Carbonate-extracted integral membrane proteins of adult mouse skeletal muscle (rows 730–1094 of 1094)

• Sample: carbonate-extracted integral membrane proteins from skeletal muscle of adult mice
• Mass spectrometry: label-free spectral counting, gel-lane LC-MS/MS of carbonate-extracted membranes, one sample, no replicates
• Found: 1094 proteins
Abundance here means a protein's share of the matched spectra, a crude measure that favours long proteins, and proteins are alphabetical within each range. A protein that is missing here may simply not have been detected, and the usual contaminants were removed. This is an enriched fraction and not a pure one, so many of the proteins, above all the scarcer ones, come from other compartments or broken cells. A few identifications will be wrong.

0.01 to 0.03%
symbol	name	annotated_in
2310002L09Rik	RIKEN cDNA 2310002L09 gene	
Abcb1a	ATP-dependent translocase ABCB1	cell membrane and apical cell membrane
Abcb6	ATP-binding cassette sub-family B member 6	cell membrane and mitochondrion
Acacb	Acetyl-CoA carboxylase 2	mitochondrion
Acad12	Acyl-Coenzyme A dehydrogenase family, member 12	
Acad8	Isobutyryl-CoA dehydrogenase, mitochondrial	mitochondrion
Acot13	Acyl-coenzyme A thioesterase 13	cytoplasm and cytosol
Acot2	Acyl-coenzyme A thioesterase 2, mitochondrial	mitochondrion
Adam10	Disintegrin and metalloproteinase domain-containing protein 10	cell membrane and Golgi
Adcy9	Adenylate cyclase type 9	cell membrane
Adid	Adiponectin d	
Agk	Acylglycerol kinase, mitochondrial	mitochondrion
Agpat1	1-acyl-sn-glycerol-3-phosphate acyltransferase alpha	endoplasmic reticulum
Akap1	A-kinase anchor protein 1, mitochondrial	mitochondrion and endoplasmic reticulum
Akr1b10	aldose reductase	
Alg5	Dolichyl-phosphate beta-glucosyltransferase	endoplasmic reticulum
Anxa1	Annexin A1	nucleus and cytoplasm
Anxa3	Annexin A3	
Ap2a2	AP-2 complex subunit alpha-2	cell membrane and membrane
Ap2b1	AP-2 complex subunit beta	cell membrane and membrane
Ap2m1	AP-2 complex subunit mu	cell membrane and membrane
Apobec2	C->U-editing enzyme APOBEC-2	
Apoe	Apolipoprotein E	secreted and extracellular space
Apoh	Beta-2-glycoprotein 1	secreted
Atl1	Atlastin-1	endoplasmic reticulum and Golgi
Atp13a1	Endoplasmic reticulum transmembrane helix translocase	endoplasmic reticulum
Atp5pf	ATP synthase peripheral stalk subunit F6, mitochondrial	mitochondrion
Atp8a1	Phospholipid-transporting ATPase IA	cytoplasmic vesicle and secretory vesicle
Aup1	Lipid droplet-regulating VLDL assembly factor AUP1	endoplasmic reticulum and lipid droplet
Bak1	Bcl-2 homologous antagonist/killer	mitochondrion
Bcat2	Branched-chain-amino-acid aminotransferase, mitochondrial	mitochondrion
Bckdk	Branched-chain alpha-ketoacid dehydrogenase kinase	mitochondrion
Bnip1	Vesicle transport protein SEC20	endoplasmic reticulum and mitochondrion
Bst2	Bone marrow stromal antigen 2	Golgi and cell membrane
C1qbp	Complement component 1 Q subcomponent-binding protein, mitochondrial	mitochondrion and nucleus
Cacng6	Voltage-dependent calcium channel gamma-6 subunit	cell membrane
Cadm4	Cell adhesion molecule 4	membrane
Cand2	Cullin-associated NEDD8-dissociated protein 2	nucleus
Cap1	Adenylyl cyclase-associated protein 1	cell membrane
Capza2	F-actin-capping protein subunit alpha-2	
Capzb	F-actin-capping protein subunit beta	cytoplasm and cytoskeleton
Card19	Caspase recruitment domain-containing protein 19	endoplasmic reticulum and mitochondrion
Cav2	Caveolin-2	nucleus and cytoplasm
Cav3	Caveolin-3	Golgi and cell membrane
Cavin3	Caveolae-associated protein 3	cytoplasm and cytosol
Cbr2	Carbonyl reductase [NADPH] 2	mitochondrion
Cbr4	3-oxoacyl-[acyl-carrier-protein] reductase	mitochondrion
Ccdc51	Mitochondrial potassium channel	mitochondrion
Ccpg1	Cell cycle progression protein 1	cytoplasmic granule membrane
Cct6a	T-complex protein 1 subunit zeta	cytoplasm
Cd151	CD151 antigen	cell membrane
Cd200	OX-2 membrane glycoprotein	cell membrane
Cd34	Hematopoietic progenitor cell antigen CD34	membrane
Cd55	Complement decay-accelerating factor, GPI-anchored	cell membrane
Cd81	CD81 antigen	cell membrane and basolateral cell membrane
Cds2	Phosphatidate cytidylyltransferase 2	endoplasmic reticulum
Cend1	Cell cycle exit and neuronal differentiation protein 1	membrane
Chchd6	MICOS complex subunit Mic25	mitochondrion
Cisd2	CDGSH iron-sulfur domain-containing protein 2	endoplasmic reticulum and mitochondrion
Ckmt1	Creatine kinase U-type, mitochondrial	mitochondrion
Clcn1	Chloride channel protein 1	cell membrane and sarcolemma
Clec10a	C-type lectin domain family 10 member A	membrane
Clybl	Citramalyl-CoA lyase, mitochondrial	mitochondrion
Cmklr1	Chemerin-like receptor 1	cell membrane
Col1a1	Collagen alpha-1(I) chain	secreted and extracellular space
Col4a1	Collagen alpha-1(IV) chain	secreted and extracellular space
Col4a2	Collagen alpha-2(IV) chain	secreted and extracellular space
Comt	Catechol O-methyltransferase	cytoplasm and cell membrane
Coq10a	Coenzyme Q-binding protein COQ10 homolog B, mitochondrial	
Coq5	2-methoxy-6-polyprenyl-1,4-benzoquinol methylase, mitochondrial	mitochondrion
Coq6	Ubiquinone biosynthesis monooxygenase COQ6, mitochondrial	mitochondrion and Golgi
Cox15	Heme A synthase COX15	mitochondrion
Cox6a1	Cytochrome c oxidase subunit 6A1, mitochondrial	mitochondrion
Cox7a2	Cytochrome c oxidase subunit 7A2, mitochondrial	mitochondrion
Cox7b	Cytochrome c oxidase subunit 7B, mitochondrial	mitochondrion
Cr1l	Complement component receptor 1-like protein	membrane
Csrp3	Cysteine and glycine-rich protein 3	nucleus and cytoplasm
Cul5	Cullin-5	nucleus
Cyb5d2	Neuferricin	secreted
Cybb	NADPH oxidase 2	cell membrane
Cyp2f2	Cytochrome P450 2F2	endoplasmic reticulum and microsome membrane
Dad1	Dolichyl-diphosphooligosaccharide--protein glycosyltransferase subunit DAD1	endoplasmic reticulum
Dag1	Dystroglycan 1	secreted and extracellular space
Dcakd	Dephospho-CoA kinase domain-containing protein	
Ddrgk1	DDRGK domain-containing protein 1	endoplasmic reticulum
Dgat1	Diacylglycerol O-acyltransferase 1	endoplasmic reticulum
Dnajb11	DnaJ homolog subfamily B member 11	endoplasmic reticulum
Dnajc19	Mitochondrial import inner membrane translocase subunit TIM14	mitochondrion
Dnajc5	DnaJ homolog subfamily C member 5	cytoplasm and cytosol
Dnase1l1	Deoxyribonuclease-1-like 1	endoplasmic reticulum
Dpagt1	UDP-N-acetylglucosamine--dolichyl-phosphate N-acetylglucosaminephosphotransferase	endoplasmic reticulum
Dpysl2	Dihydropyrimidinase-related protein 2	cytoplasm and cytosol
Dync1h1	Cytoplasmic dynein 1 heavy chain 1	cytoplasm and cytoskeleton
Egfr	Epidermal growth factor receptor	cell membrane and endoplasmic reticulum
Ehbp1l1	EH domain-binding protein 1-like protein 1	endosome and recycling endosome
Elmod2	ELMO domain-containing protein 2	
Emc10	ER membrane protein complex subunit 10	secreted and endoplasmic reticulum
Emc7	Endoplasmic reticulum membrane protein complex subunit 7	endoplasmic reticulum
Emp2	Epithelial membrane protein 2	Golgi and cell membrane
Enpp4	Bis(5'-adenosyl)-triphosphatase enpp4	cell membrane
Epb42	Protein 4.2	cell membrane and cytoplasm
Epdr1	Mammalian ependymin-related protein 1	lysosome and secreted
Erap1	Endoplasmic reticulum aminopeptidase 1	endoplasmic reticulum
Erlin1	Erlin-1	endoplasmic reticulum
Fabp3	Fatty acid-binding protein, heart	cytoplasm
Fabp4	Fatty acid-binding protein, adipocyte	cytoplasm and nucleus
Faf2	FAS-associated factor 2	cytoplasm and lipid droplet
Fahd1	Oxaloacetate tautomerase FAHD1, mitochondrial	mitochondrion and cytoplasm
Fcgr2	Low affinity immunoglobulin gamma Fc region receptor II	cell membrane and cytoplasm
Fcgrt	IgG receptor FcRn large subunit p51	cell membrane and endosome membrane
Fga	Fibrinogen alpha chain	secreted
Fitm2	Acyl-coenzyme A diphosphatase FITM2	endoplasmic reticulum
Fmo2	Dimethylaniline monooxygenase [N-oxide-forming] 2	microsome membrane and endoplasmic reticulum
Ftl1	Ferritin light chain 1	cytoplasm and cytoplasmic vesicle
G6pc3	Glucose-6-phosphatase 3	endoplasmic reticulum
Ganab	Neutral alpha-glucosidase AB	endoplasmic reticulum and Golgi
Gcdh	Glutaryl-CoA dehydrogenase, mitochondrial	mitochondrion
Gde1	Glycerophosphodiester phosphodiesterase 1	cell membrane and cytoplasmic vesicle membrane
Gdi2	Rab GDP dissociation inhibitor beta	cytoplasm and membrane
Gdpd1	Lysophospholipase D GDPD1	cytoplasm and membrane
Ghitm	Growth hormone-inducible transmembrane protein	mitochondrion
Gm49368	Predicted gene, 49368	
Gm58354	Predicted gene, 58354	
Gnai1	Guanine nucleotide-binding protein G(i) subunit alpha-1	nucleus and cytoplasm
Gnai3	Guanine nucleotide-binding protein G(i) subunit alpha-3	cytoplasm and cell membrane
Gnao1	Guanine nucleotide-binding protein G(o) subunit alpha	cell membrane and membrane
Gosr2	Golgi SNAP receptor complex member 2	Golgi and endoplasmic reticulum
Gpat3	Glycerol-3-phosphate acyltransferase 3	endoplasmic reticulum
Gstp1	Glutathione S-transferase P 1	cytoplasm and mitochondrion
Gys1	Glycogen [starch] synthase, muscle	
H1-0	Histone H1.0	nucleus and chromosome
H2-Ab1	H-2 class II histocompatibility antigen, A beta chain	membrane
H2az1	Histone H2A.Z	nucleus and chromosome
H3c2	Histone H3.2	nucleus and chromosome
Hacd2	Very-long-chain (3R)-3-hydroxyacyl-CoA dehydratase 2	endoplasmic reticulum
Hacd3	Very-long-chain (3R)-3-hydroxyacyl-CoA dehydratase 3	endoplasmic reticulum
Hbbt1	Beta-globin	
HC	MAb 110 heavy chain	
Hccs	Holocytochrome c-type synthase	mitochondrion and membrane
Higd1a	HIG1 domain family member 1A, mitochondrial	mitochondrion
Hk1	Hexokinase-1	mitochondrion and cytoplasm
Hpx	Hemopexin	secreted
Hsd17b11	Estradiol 17-beta-dehydrogenase 11	endoplasmic reticulum and lipid droplet
Hsd17b8	(3R)-3-hydroxyacyl-CoA dehydrogenase	mitochondrion
Hsdl1	Inactive hydroxysteroid dehydrogenase-like protein 1	mitochondrion
Hspa12a	Heat shock 70 kDa protein 12A	cytoplasm and nucleus
Hspe1	10 kDa heat shock protein, mitochondrial	mitochondrion
Ier3ip1	Immediate early response 3-interacting protein 1	endoplasmic reticulum
Ifitm3	Interferon-induced transmembrane protein 3	cell membrane and late endosome membrane
Igf2r	Cation-independent mannose-6-phosphate receptor	Golgi and endosome membrane
Igtp	Immunity-related GTPase family M protein 3	endoplasmic reticulum and cytoplasmic vesicle membrane
Ilk	Scaffold protein ILK	cell junction and focal adhesion
Inpp5a	Inositol polyphosphate-5-phosphatase A	cell membrane and cell projection
Insr	Insulin receptor	cell membrane and recycling endosome membrane
Isoc2a	Isochorismatase domain-containing protein 2A	cytoplasm and nucleus
Itga5	Integrin alpha-5	cell membrane and cell junction
Itgav	Integrin alpha-V	cell membrane and cell junction
Itm2b	Integral membrane protein 2B	Golgi and cell membrane
Itpr2	Inositol 1,4,5-trisphosphate-gated calcium channel ITPR2	endoplasmic reticulum and cytoplasmic vesicle
Jagn1	Protein jagunal homolog 1	endoplasmic reticulum
Kcna7	Potassium voltage-gated channel subfamily A member 7	membrane
Kcnma1	Calcium-activated potassium channel subunit alpha-1	cell membrane
Lama4	Laminin subunit alpha-4	secreted and extracellular space
Lamtor2	Ragulator complex protein LAMTOR2	late endosome membrane and lysosome
Lamtor3	Ragulator complex protein LAMTOR3	late endosome membrane
Lamtor4	Ragulator complex protein LAMTOR4	lysosome
Lbr	Delta(14)-sterol reductase LBR	nucleus and cytoplasm
Lclat1	Lysocardiolipin acyltransferase 1	endoplasmic reticulum
Lgals1	Galectin-1	secreted and extracellular space
Lman2l	VIP36-like protein	endoplasmic reticulum and Golgi
Lmcd1	LIM and cysteine-rich domains protein 1	cytoplasm and nucleus
Lpcat3	Lysophospholipid acyltransferase 5	endoplasmic reticulum
Lpl	Lipoprotein lipase	cell membrane and secreted
Lrp1	Prolow-density lipoprotein receptor-related protein 1	cell membrane and membrane
Lrrc38	Leucine-rich repeat-containing protein 38	cell membrane
Lsmem1	Leucine-rich single-pass membrane protein 1	membrane
Lsmem2	Leucine-rich single-pass membrane protein 2	
Ly6c1	Lymphocyte antigen 6C1	cell membrane
Lyn	Tyrosine-protein kinase Lyn	cell membrane and nucleus
Lyve1	Lymphatic vessel endothelial hyaluronic acid receptor 1	membrane
M6pr	Cation-dependent mannose-6-phosphate receptor	lysosome
Mag	Myelin-associated glycoprotein	cell membrane and membrane raft
Magt1	Dolichyl-diphosphooligosaccharide--protein glycosyltransferase subunit MAGT1	cell membrane and endoplasmic reticulum
Marcks	Myristoylated alanine-rich C-kinase substrate	cell membrane and cytoplasm
Mboat7	Membrane-bound acylglycerophosphatidylinositol O-acyltransferase MBOAT7	endoplasmic reticulum
Mcam	Cell surface glycoprotein MUC18	membrane
Mccc2	Methylcrotonoyl-CoA carboxylase beta chain, mitochondrial	mitochondrion
Me1	NADP-dependent malic enzyme	cytoplasm
Mfap5	Microfibrillar-associated protein 5	secreted and extracellular space
Micu1	Calcium uptake protein 1, mitochondrial	mitochondrion
Mief2	Mitochondrial dynamics protein MID49	mitochondrion
Mmut	Methylmalonyl-CoA mutase, mitochondrial	mitochondrion and cytoplasm
Mpp1	55 kDa erythrocyte membrane protein	cell membrane and cell projection
Mpst	3-mercaptopyruvate sulfurtransferase	cytoplasm and mitochondrion
Mrc2	C-type mannose receptor 2	membrane
Mtatp8	ATP synthase F(0) complex subunit 8	mitochondrion
Mtch1	Mitochondrial carrier homolog 1	mitochondrion
Mtfp1	Mitochondrial fission process protein 1	mitochondrion
Mug1	Murinoglobulin-1	secreted
Myadm	Myeloid-associated differentiation marker	membrane
Mylk2	Myosin light chain kinase 2, skeletal/cardiac muscle	cytoplasm
Naxd	ATP-dependent (S)-NAD(P)H-hydrate dehydratase	mitochondrion
Ncam1	Neural cell adhesion molecule 1	cell membrane
Ndufaf2	NADH dehydrogenase [ubiquinone] 1 alpha subcomplex assembly factor 2	mitochondrion
Ndufaf3	NADH dehydrogenase [ubiquinone] 1 alpha subcomplex assembly factor 3	nucleus and mitochondrion
Ndufaf4	NADH dehydrogenase [ubiquinone] 1 alpha subcomplex assembly factor 4	mitochondrion and membrane
Ndufb1	NADH dehydrogenase [ubiquinone] 1 beta subcomplex subunit 1	mitochondrion
Ndufb2	NADH dehydrogenase [ubiquinone] 1 beta subcomplex subunit 2, mitochondrial	mitochondrion
Nefh	Neurofilament heavy polypeptide	cytoplasm and cytoskeleton
Nfs1	Cysteine desulfurase	mitochondrion
Npc1	NPC intracellular cholesterol transporter 1	late endosome membrane and lysosome
Npepps	Puromycin-sensitive aminopeptidase	cytoplasm and cytosol
Nsf	Vesicle-fusing ATPase	cytoplasm
Nt5c3a	Cytosolic 5'-nucleotidase 3A	cytoplasm
Opa3	Optic atrophy 3 protein homolog	mitochondrion
Oxa1l	Mitochondrial inner membrane protein OXA1L	mitochondrion
Palm	Paralemmin-1	cell membrane and cell projection
Pals2	Protein PALS2	membrane
Pam16	Mitochondrial import inner membrane translocase subunit TIM16	mitochondrion
Parl	Presenilin-associated rhomboid-like protein, mitochondrial	mitochondrion and nucleus
Pdia6	Protein disulfide-isomerase A6	endoplasmic reticulum and cell membrane
Pdlim7	PDZ and LIM domain protein 7	cytoplasm and cytoskeleton
Pecam1	Platelet endothelial cell adhesion molecule	cell membrane and membrane raft
Pex14	Peroxisomal membrane protein PEX14	peroxisome
Pgam5	Serine/threonine-protein phosphatase PGAM5, mitochondrial	mitochondrion
Pgrmc1	Membrane-associated progesterone receptor component 1	microsome membrane and endoplasmic reticulum
Pgrmc2	Membrane-associated progesterone receptor component 2	membrane and nucleus
Phka1	Phosphorylase b kinase regulatory subunit alpha, skeletal muscle isoform	cell membrane
Pigk	GPI-anchor transamidase	endoplasmic reticulum
Pip4p2	Type 2 phosphatidylinositol 4,5-bisphosphate 4-phosphatase	late endosome membrane and lysosome
Plin3	Perilipin-3	lipid droplet and endosome membrane
Plpp1	Phospholipid phosphatase 1	cell membrane and apical cell membrane
Plpp3	Phospholipid phosphatase 3	cell membrane and basolateral cell membrane
Plpp7	Inactive phospholipid phosphatase 7	nucleus and endoplasmic reticulum
Pomgnt2	Protein O-linked-mannose beta-1,4-N-acetylglucosaminyltransferase 2	endoplasmic reticulum
Ppp2r1a	Serine/threonine-protein phosphatase 2A 65 kDa regulatory subunit A alpha isoform	cytoplasm and nucleus
Prdx2	Peroxiredoxin-2	cytoplasm
Prelp	Prolargin	secreted and extracellular space
Prg2	Bone marrow proteoglycan	secreted
Prkaca	cAMP-dependent protein kinase catalytic subunit alpha	cytoplasm and cell membrane
Prkcd	Protein kinase C delta type	cytoplasm and perinuclear region
Prkcq	Protein kinase C theta type	cytoplasm and cell membrane
Prnp	Major prion protein	cell membrane and Golgi
Prxl2b	Prostamide/prostaglandin F synthase	cytoplasm and cytosol
Psap	Prosaposin	secreted and lysosome
Psma1	Proteasome subunit alpha type-1	cytoplasm and nucleus
Ptdss2	Phosphatidylserine synthase 2	endoplasmic reticulum and membrane
Ptges2	Prostaglandin E synthase 2	Golgi and nucleus
Ptgfrn	Prostaglandin F2 receptor negative regulator	endoplasmic reticulum and Golgi
Ptprc	Receptor-type tyrosine-protein phosphatase C	cell membrane and membrane raft
Pzp	Pregnancy zone protein	secreted
Rab1b	Ras-related protein Rab-1B	cytoplasm and membrane
Rab6a	Ras-related protein Rab-6A	Golgi and cytoplasmic vesicle
Rab8a	Ras-related protein Rab-8A	cell membrane and Golgi
Rab8b	Ras-related protein Rab-8B	cell membrane and cytoplasmic vesicle
Ralb	Ras-related protein Ral-B	cell membrane and midbody
Rdh11	Retinol dehydrogenase 11	endoplasmic reticulum
Rdh13	Retinol dehydrogenase 13	mitochondrion
Reep1	Receptor expression-enhancing protein 1	membrane and mitochondrion
Rftn1	Raftlin	cell membrane and cytoplasm
Rhog	Rho-related GTP-binding protein RhoG	cell membrane
Rhot2	Mitochondrial Rho GTPase 2	mitochondrion
Rmnd1	Required for meiotic nuclear division protein 1 homolog	mitochondrion
Rpl10	Large ribosomal subunit protein uL16	cytoplasm
Rpl10a	Large ribosomal subunit protein uL1	cytoplasm
Rpl12	Large ribosomal subunit protein uL11	cytoplasm
Rpl13a	Large ribosomal subunit protein uL13	cytoplasm
Rpl14	Large ribosomal subunit protein eL14	cytoplasm
Rpl15	Large ribosomal subunit protein eL15	cytoplasm
Rpl17	Large ribosomal subunit protein uL22	cytoplasm
Rpl18	Large ribosomal subunit protein eL18	cytoplasm and cytosol
Rpl18a	Large ribosomal subunit protein eL20	cytoplasm
Rpl19	Large ribosomal subunit protein eL19	cytoplasm
Rpl21	Large ribosomal subunit protein eL21	cytoplasm and cytosol
Rpl23	Large ribosomal subunit protein uL14	cytoplasm
Rpl23a	Large ribosomal subunit protein uL23	cytoplasm and nucleus
Rpl24	Large ribosomal subunit protein eL24	cytoplasm
Rpl27	Large ribosomal subunit protein eL27	cytoplasm and cytosol
Rpl27a	Large ribosomal subunit protein uL15	cytoplasm
Rpl29	Large ribosomal subunit protein eL29	cytoplasm
Rpl35	Large ribosomal subunit protein uL29	cytoplasm
Rpl36a	Large ribosomal subunit protein eL42	cytoplasm
Rpl9	Large ribosomal subunit protein uL6	cytoplasm
Rplp0	Large ribosomal subunit protein uL10	nucleus and cytoplasm
Rps15	Small ribosomal subunit protein uS19	cytoplasm
Rps19	Small ribosomal subunit protein eS19	cytoplasm and nucleus
Rps25	Small ribosomal subunit protein eS25	cytoplasm
Rps26	Small ribosomal subunit protein eS26	cytoplasm and cytosol
Rps3a	Small ribosomal subunit protein eS1	cytoplasm and nucleus
Rps5	Small ribosomal subunit protein uS7	cytoplasm and nucleus
Rps6	Small ribosomal subunit protein eS6	cytoplasm and nucleus
Rras2	Ras-related protein R-Ras2	cell membrane and Golgi
Rrbp1	Ribosome-binding protein 1	endoplasmic reticulum
Scamp1	Secretory carrier-associated membrane protein 1	Golgi and recycling endosome membrane
Scamp2	Secretory carrier-associated membrane protein 2	Golgi and recycling endosome membrane
Scn1b	Sodium channel regulatory subunit beta-1	cell membrane and perikaryon
Scn2a	Sodium channel protein type 2 subunit alpha	cell membrane
Scn4b	Sodium channel regulatory subunit beta-4	cell membrane
Sec61b	Protein transport protein Sec61 subunit beta	endoplasmic reticulum
Sec62	Translocation protein SEC62	endoplasmic reticulum
Septin2	Septin-2	cytoplasm and cytoskeleton
Septin7	Septin-7	cytoplasm and chromosome
Serpina1a	Alpha-1-antitrypsin 1-1	secreted
Serpina1e	Alpha-1-antitrypsin 1-5	secreted
Siglec1	Sialoadhesin	cell membrane and secreted
Slc1a5	Neutral amino acid transporter B(0)	cell membrane and melanosome
Slc25a16	Solute carrier family 25 member 16	mitochondrion
Slc25a35	Solute carrier family 25 member 35	mitochondrion
Slc43a1	Large neutral amino acids transporter small subunit 3	cell membrane and apical cell membrane
Slc44a1	Choline transporter-like protein 1	cell membrane and mitochondrion
Smim13	Small integral membrane protein 13	membrane
Smpd2	Sphingomyelin phosphodiesterase 2	cell membrane
Smpdl3b	Acid sphingomyelinase-like phosphodiesterase 3b	secreted and cell membrane
Smtnl2	Smoothelin-like protein 2	
Smyd1	Histone-lysine N-methyltransferase Smyd1	cytoplasm and nucleus
Sod1	Superoxide dismutase [Cu-Zn]	cytoplasm and nucleus
Sort1	Sortilin	Golgi and endosome membrane
Spcs3	Signal peptidase complex subunit 3	endoplasmic reticulum
Spta1	Spectrin alpha chain, erythrocytic 1	cytoplasm and cytoskeleton
Ssr1	Translocon-associated protein subunit alpha	endoplasmic reticulum
Ssr4	Translocon-associated protein subunit delta	endoplasmic reticulum
St3gal6	Type 2 lactosamine alpha-2,3-sialyltransferase	Golgi
Sts	Steryl-sulfatase	microsome membrane and endoplasmic reticulum
Stx12	Syntaxin-12	endosome membrane and Golgi
Stx17	Syntaxin-17	endoplasmic reticulum and smooth endoplasmic reticulum membrane
Stx7	Syntaxin-7	early endosome membrane
Stx8	Syntaxin-8	membrane
Surf1	Surfeit locus protein 1	mitochondrion
Susd2	Sushi domain-containing protein 2	cell membrane
Taco1	Translational activator of cytochrome c oxidase 1	mitochondrion
Tbl2	Transducin beta-like protein 2	
Timm23	Mitochondrial import inner membrane translocase subunit Tim23	mitochondrion
Timm29	Mitochondrial import inner membrane translocase subunit Tim29	mitochondrion
Tlcd4	TLC domain-containing protein 4	membrane
Tm9sf4	Transmembrane 9 superfamily member 4	membrane and Golgi
Tmcc1	Transmembrane and coiled-coil domains protein 1	endoplasmic reticulum
Tmco1	Calcium load-activated calcium channel	endoplasmic reticulum and Golgi
Tmed5	Transmembrane emp24 domain-containing protein 5	endoplasmic reticulum and Golgi
Tmem11	Transmembrane protein 11, mitochondrial	mitochondrion
Tmem177	Transmembrane protein 177	mitochondrion
Tmem30a	Cell cycle control protein 50A	membrane and cell membrane
Tmem33	Transmembrane protein 33	endoplasmic reticulum and melanosome
Tmx1	Thioredoxin-related transmembrane protein 1	endoplasmic reticulum and mitochondrion
Tmx4	Thioredoxin-related transmembrane protein 4	nucleus and endoplasmic reticulum
Tomm20	Mitochondrial import receptor subunit TOM20 homolog	mitochondrion
Tomm22	Mitochondrial import receptor subunit TOM22 homolog	mitochondrion
Tor1aip1	Torsin-1A-interacting protein 1	nucleus
Tor1aip2	Torsin-1A-interacting protein 2	endoplasmic reticulum and nucleus
Tpp1	Tripeptidyl-peptidase 1	lysosome and melanosome
Tppp3	Tubulin polymerization-promoting protein family member 3	cytoplasm and cytoskeleton
Trabd	TraB domain-containing protein	
Tuba4a	Tubulin alpha-4A chain	cytoplasm and cytoskeleton
Tubb5	Tubulin beta-5 chain	cytoplasm and cytoskeleton
Uba1	Ubiquitin-like modifier-activating enzyme 1	cytoplasm and mitochondrion
Ugt1a7	UDP-glucuronosyltransferase 1A7	endoplasmic reticulum
Uqcc1	Ubiquinol-cytochrome c reductase complex assembly factor 1	mitochondrion and cytoplasmic vesicle
Uqcc3	Ubiquinol-cytochrome-c reductase complex assembly factor 3	mitochondrion
Uqcr10	Cytochrome b-c1 complex subunit 9	mitochondrion
Vamp7	Vesicle-associated membrane protein 7	cytoplasmic vesicle and secretory vesicle membrane
Vkorc1l1	Vitamin K epoxide reductase complex subunit 1-like protein 1	endoplasmic reticulum
Vmp1	Vacuole membrane protein 1	endoplasmic reticulum and cell membrane
Vps35	Vacuolar protein sorting-associated protein 35	cytoplasm and membrane
Vti1b	Vesicle transport through interaction with t-SNAREs homolog 1B	early endosome membrane and late endosome membrane
Wdr1	WD repeat-containing protein 1	cytoplasm and cytoskeleton
Ywhae	14-3-3 protein epsilon	nucleus and cytoplasm